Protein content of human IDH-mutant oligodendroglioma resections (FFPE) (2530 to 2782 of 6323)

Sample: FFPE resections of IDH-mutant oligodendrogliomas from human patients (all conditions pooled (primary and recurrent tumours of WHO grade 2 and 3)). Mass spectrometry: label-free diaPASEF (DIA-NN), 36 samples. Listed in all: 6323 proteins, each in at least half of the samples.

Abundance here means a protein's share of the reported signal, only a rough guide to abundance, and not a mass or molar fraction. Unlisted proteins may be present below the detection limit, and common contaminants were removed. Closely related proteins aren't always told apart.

* OSBPL11 [Q9BXB4] [74 ppm]
* TIMM10 [P62072] [74 ppm]
* GEMIN5 [Q8TEQ6] [74 ppm]
* TSC22D1 [Q15714] [74 ppm]
* ECPAS [Q5VYK3] [74 ppm]
* LCLAT1 [Q6UWP7] [74 ppm, seen in 33 of 36]
* VPS35L [Q7Z3J2] [74 ppm]
* IGLV1-47 [P01700] [74 ppm, seen in 32 of 36]
* PPA2 [Q9H2U2] [74 ppm]
* RUFY1 [Q96T51] [74 ppm]
* MICAL1 [Q8TDZ2] [74 ppm]
* CIAO3 [Q9H6Q4] [74 ppm]
* TRIO [O75962] [74 ppm]
* KYAT3 [Q6YP21] [74 ppm, seen in 35 of 36]
* EIF2B2 [P49770] [74 ppm]
* SEC61B [P60468] [74 ppm, seen in 35 of 36]
* LRRC57 [Q8N9N7] [74 ppm]
* CREB1 [P16220] [74 ppm, seen in 31 of 36]
* SMG1 [Q96Q15] [74 ppm, seen in 33 of 36]
* DOCK4 [Q8N1I0] [74 ppm, seen in 35 of 36]
* NPLOC4 [Q8TAT6] [74 ppm]
* COQ5 [Q5HYK3] [74 ppm]
* RBP4 [P02753] [74 ppm, seen in 30 of 36]
* TGM2 [P21980] [74 ppm]
* ITPR2 [Q14571] [74 ppm]
* PTPN1 [P18031] [74 ppm]
* SEC23IP [Q9Y6Y8] [73 ppm, seen in 35 of 36]
* AP3B1 [O00203] [73 ppm]
* NID2 [Q14112] [73 ppm]
* GPRIN1 [Q7Z2K8] [73 ppm, seen in 35 of 36]
* RBM22 [Q9NW64] [73 ppm]
* CSNK1A1 [P48729] [73 ppm]
* SNX24 [Q9Y343] [73 ppm]
* GSPT2 [Q8IYD1] [73 ppm]
* RABEP2 [Q9H5N1] [73 ppm, seen in 33 of 36]
* ASTN1 [O14525] [73 ppm, seen in 35 of 36]
* SCRN2 [Q96FV2] [73 ppm]
* ANP32E [Q9BTT0] [73 ppm, seen in 35 of 36]
* EXOC8 [Q8IYI6] [73 ppm]
* AK5 [Q9Y6K8] [73 ppm, seen in 32 of 36]
* MYBBP1A [Q9BQG0] [73 ppm]
* SRGAP3 [O43295] [73 ppm, seen in 35 of 36]
* SVIP [Q8NHG7] [73 ppm, seen in 32 of 36]
* SDSL [Q96GA7] [73 ppm]
* MRPL39 [Q9NYK5] [73 ppm]
* RASA3 [Q14644] [73 ppm]
* COPG2 [Q9UBF2] [73 ppm, seen in 35 of 36]
* EIF2B4 [Q9UI10] [73 ppm]
* MRPL20 [Q9BYC9] [73 ppm, seen in 35 of 36]
* MCM6 [Q14566] [73 ppm, seen in 29 of 36]
* RAB12 [Q6IQ22] [73 ppm]
* BCAM [P50895] [73 ppm]
* BDH1 [Q02338] [73 ppm, seen in 32 of 36]
* UBA5 [Q9GZZ9] [73 ppm]
* FERMT1 [Q9BQL6] [72 ppm, seen in 32 of 36]
* ITGA6 [P23229] [72 ppm]
* TOMM34 [Q15785] [72 ppm]
* LYPLA1 [O75608] [72 ppm]
* APOH [P02749] [72 ppm, seen in 23 of 36]
* NT5DC2 [Q9H857] [72 ppm, seen in 35 of 36]
* ITGA2B [P08514] [72 ppm, seen in 33 of 36]
* HMGN5 [P82970] [72 ppm]
* TCOF1 [Q13428] [72 ppm]
* ATP6AP2 [O75787] [72 ppm]
* GJA1 [P17302] [72 ppm, seen in 34 of 36]
* MRPL15 [Q9P015] [72 ppm]
* AGAP3 [Q96P47] [72 ppm]
* GLYR1 [Q49A26] [72 ppm]
* GIT2 [Q14161] [72 ppm]
* MRPS26 [Q9BYN8] [72 ppm]
* VIPAS39 [Q9H9C1] [72 ppm]
* PAM [P19021] [72 ppm]
* SCFD2 [Q8WU76] [72 ppm]
* DAAM2 [Q86T65] [72 ppm, seen in 32 of 36]
* SORBS2 [O94875] [72 ppm, seen in 31 of 36]
* DIAPH1 [O60610] [72 ppm]
* PPFIA2 [O75334] [72 ppm]
* EEFSEC [P57772] [72 ppm]
* CAMK1D [Q8IU85] [72 ppm]
* TMOD1 [P28289] [72 ppm]
* MTREX [P42285] [72 ppm]
* CUL2 [Q13617] [72 ppm]
* SLTM [Q9NWH9] [72 ppm]
* MAP4K4 [O95819] [72 ppm]
* FTO [Q9C0B1] [72 ppm]
* GTPBP1 [O00178] [72 ppm]
* FABP3 [P05413] [72 ppm, seen in 33 of 36]
* EXOC6B [Q9Y2D4] [72 ppm]
* CSNK2A2 [P19784] [71 ppm]
* SUN2 [Q9UH99] [71 ppm]
* ASPA [P45381] [71 ppm, seen in 32 of 36]
* ARFGEF2 [Q9Y6D5] [71 ppm]
* SNTB1 [Q13884] [71 ppm]
* MRPS15 [P82914] [71 ppm, seen in 30 of 36]
* LBR [Q14739] [71 ppm]
* PPP1R14A [Q96A00] [71 ppm]
* YTHDF3 [Q7Z739] [71 ppm]
* ANTXR1 [Q9H6X2] [71 ppm]
* EXOC7 [Q9UPT5] [71 ppm]
* HNRNPLL [Q8WVV9] [71 ppm]
* GMDS [O60547] [71 ppm]
* NUBP2 [Q9Y5Y2] [71 ppm]
* NCLN [Q969V3] [71 ppm]
* USP10 [Q14694] [71 ppm]
* PRUNE1 [Q86TP1] [71 ppm]
* ARFGEF3 [Q5TH69] [71 ppm]
* WDR48 [Q8TAF3] [71 ppm]
* ITPA [Q9BY32] [71 ppm]
* ITGB4 [P16144] [71 ppm, seen in 32 of 36]
* PRPF40A [O75400] [71 ppm]
* NAGLU [P54802] [71 ppm]
* NT5DC3 [Q86UY8] [71 ppm, seen in 35 of 36]
* PIP5K1A [Q99755] [71 ppm]
* RPA1 [P27694] [71 ppm]
* PRR36 [Q9H6K5] [71 ppm, seen in 34 of 36]
* RTKN [Q9BST9] [71 ppm, seen in 34 of 36]
* MTMR9 [Q96QG7] [71 ppm]
* KCNAB2 [Q13303] [71 ppm, seen in 32 of 36]
* FAM120B [Q96EK7] [71 ppm]
* TCEAL4 [Q96EI5] [71 ppm, seen in 35 of 36]
* SPHK2 [Q9NRA0] [71 ppm]
* RAB3GAP1 [Q15042] [71 ppm]
* NELFCD [Q8IXH7] [71 ppm, seen in 34 of 36]
* TSG101 [Q99816] [71 ppm]
* PATZ1 [Q9HBE1] [71 ppm, seen in 30 of 36]
* ACSBG1 [Q96GR2] [70 ppm, seen in 31 of 36]
* KDM3B [Q7LBC6] [70 ppm]
* GPT2 [Q8TD30] [70 ppm]
* MAIP1 [Q8WWC4] [70 ppm]
* SMYD3 [Q9H7B4] [70 ppm]
* RBSN [Q9H1K0] [70 ppm]
* MAGI1 [Q96QZ7] [70 ppm]
* KPNA3 [O00505] [70 ppm]
* SNAP23 [O00161] [70 ppm]
* SPIRE1 [Q08AE8] [70 ppm]
* PUM2 [Q8TB72] [70 ppm, seen in 35 of 36]
* VWA8 [A3KMH1] [70 ppm]
* ELMO1 [Q92556] [70 ppm]
* SYPL1 [Q16563] [70 ppm, seen in 30 of 36]
* STAM [Q92783] [70 ppm]
* GHDC [Q8N2G8] [70 ppm]
* CCDC88A [Q3V6T2] [70 ppm, seen in 34 of 36]
* DHX36 [Q9H2U1] [70 ppm]
* QTRT1 [Q9BXR0] [70 ppm]
* SNAPIN [O95295] [70 ppm]
* HAX1 [O00165] [70 ppm]
* PPIL1 [Q9Y3C6] [70 ppm]
* WASF3 [Q9UPY6] [70 ppm, seen in 35 of 36]
* MOB1B [Q7L9L4] [70 ppm]
* SKIC8 [Q9GZS3] [70 ppm]
* ZBTB16 [Q05516] [70 ppm, seen in 33 of 36]
* NRAP [Q86VF7] [70 ppm, seen in 32 of 36]
* PHLDB1 [Q86UU1] [70 ppm]
* DEPDC5 [O75140] [70 ppm, seen in 27 of 36]
* TLE3 [Q04726] [70 ppm, seen in 33 of 36]
* TRIM26 [Q12899] [70 ppm]
* RTN4RL2 [Q86UN3] [70 ppm, seen in 31 of 36]
* RNF20 [Q5VTR2] [70 ppm]
* CZIB [Q9NWV4] [70 ppm]
* RHOT2 [Q8IXI1] [70 ppm]
* PLGRKT [Q9HBL7] [70 ppm, seen in 34 of 36]
* SULT1A1 [P50225] [70 ppm, seen in 34 of 36]
* TAPBP [O15533] [70 ppm, seen in 35 of 36]
* GSTZ1 [O43708] [70 ppm]
* SLC30A9 [Q6PML9] [70 ppm]
* HTRA2 [O43464] [70 ppm]
* BACC1 [Q8IXM2] [70 ppm, seen in 35 of 36]
* TAPT1 [Q6NXT6] [70 ppm, seen in 33 of 36]
* TRMT11 [Q7Z4G4] [70 ppm]
* TPPP3 [Q9BW30] [70 ppm]
* PIGS [Q96S52] [70 ppm]
* MRPL53 [Q96EL3] [70 ppm]
* CLCN3 [P51790] [69 ppm, seen in 33 of 36]
* APOO [Q9BUR5] [69 ppm, seen in 33 of 36]
* FAHD1 [Q6P587] [69 ppm]
* C1S [P09871] [69 ppm, seen in 35 of 36]
* ZFR [Q96KR1] [69 ppm]
* RABGAP1 [Q9Y3P9] [69 ppm]
* TPD52 [P55327] [69 ppm, seen in 32 of 36]
* CASKIN1 [Q8WXD9] [69 ppm, seen in 35 of 36]
* MYO9B [Q13459] [69 ppm]
* PELP1 [Q8IZL8] [69 ppm]
* DIP2C [Q9Y2E4] [69 ppm]
* UBE2I [P63279] [69 ppm]
* TERF2IP [Q9NYB0] [69 ppm, seen in 35 of 36]
* WDR44 [Q5JSH3] [69 ppm]
* CPQ [Q9Y646] [69 ppm]
* MRPL24 [Q96A35] [69 ppm, seen in 35 of 36]
* ADISSP [Q9GZN8] [69 ppm, seen in 34 of 36]
* STK4 [Q13043] [69 ppm]
* PHAX [Q9H814] [69 ppm]
* MAGED2 [Q9UNF1] [69 ppm]
* SERPINF2 [P08697] [69 ppm, seen in 33 of 36]
* SLC25A46 [Q96AG3] [69 ppm, seen in 32 of 36]
* SLC25A24 [Q6NUK1] [69 ppm, seen in 35 of 36]
* NF1 [P21359] [69 ppm, seen in 35 of 36]
* SPTLC1 [O15269] [69 ppm]
* PHYHIP [Q92561] [69 ppm, seen in 32 of 36]
* PCBD1 [P61457] [69 ppm, seen in 34 of 36]
* PIR [O00625] [69 ppm, seen in 34 of 36]
* CCK [P06307] [69 ppm, seen in 30 of 36]
* CPT2 [P23786] [69 ppm]
* SH3BGRL2 [Q9UJC5] [69 ppm]
* CFAP20 [Q9Y6A4] [69 ppm]
* CLYBL [Q8N0X4] [69 ppm]
* SYNE1 [Q8NF91] [69 ppm]
* COPS8 [Q99627] [69 ppm]
* HSPA13 [P48723] [69 ppm]
* PTGES3 [Q15185] [69 ppm]
* TRIM3 [O75382] [69 ppm]
* ABR [Q12979] [68 ppm]
* TRAPPC1 [Q9Y5R8] [68 ppm]
* HEMK2 [Q9Y5N5] [68 ppm, seen in 35 of 36]
* FSD1 [Q9BTV5] [68 ppm, seen in 35 of 36]
* DENR [O43583] [68 ppm]
* RETREG3 [Q86VR2] [68 ppm]
* MRPL37 [Q9BZE1] [68 ppm]
* TUBB4B [P68371] [68 ppm, seen in 26 of 36]
* TARS3 [A2RTX5] [68 ppm, seen in 35 of 36]
* ALPL [P05186] [68 ppm, seen in 31 of 36]
* EHD4 [Q9H223] [68 ppm]
* GPR17 [Q13304] [68 ppm, seen in 31 of 36]
* SPTBN4 [Q9H254] [68 ppm, seen in 35 of 36]
* TRAPPC11 [Q7Z392] [68 ppm, seen in 34 of 36]
* SBF2 [Q86WG5] [68 ppm]
* EML3 [Q32P44] [68 ppm]
* RAPGEF2 [Q9Y4G8] [68 ppm]
* SCOC [Q9UIL1] [68 ppm]
* EIF2B1 [Q14232] [68 ppm]
* MT-ND2 [P03891] [68 ppm, seen in 34 of 36]
* UBE3C [Q15386] [68 ppm]
* SIRT5 [Q9NXA8] [68 ppm]
* CCZ1B/CCZ1 [P86790] [68 ppm]
* VPS11 [Q9H270] [68 ppm]
* ELAC2 [Q9BQ52] [68 ppm]
* USP46 [P62068] [68 ppm]
* PRRC2C [Q9Y520] [68 ppm]
* CLSTN1 [O94985] [68 ppm]
* AASS [Q9UDR5] [68 ppm]
* TPD52L1 [Q16890] [67 ppm, seen in 27 of 36]
* GFPT1 [Q06210] [67 ppm]
* TMEM9 [Q9P0T7] [67 ppm, seen in 31 of 36]
* COQ8A [Q8NI60] [67 ppm]
* MAP3K4 [Q9Y6R4] [67 ppm, seen in 34 of 36]
* UBA2 [Q9UBT2] [67 ppm, seen in 35 of 36]
* CAMKK2 [Q96RR4] [67 ppm, seen in 35 of 36]
* STAT5B [P51692] [67 ppm]
* EIF3H [O15372] [67 ppm]
* ACADS [P16219] [67 ppm]
* PML [P29590] [67 ppm]
* SKIC3 [Q6PGP7] [67 ppm]
* PGBD5 [Q8N414] [67 ppm, seen in 35 of 36]
* WASH6P [Q9NQA3] [67 ppm]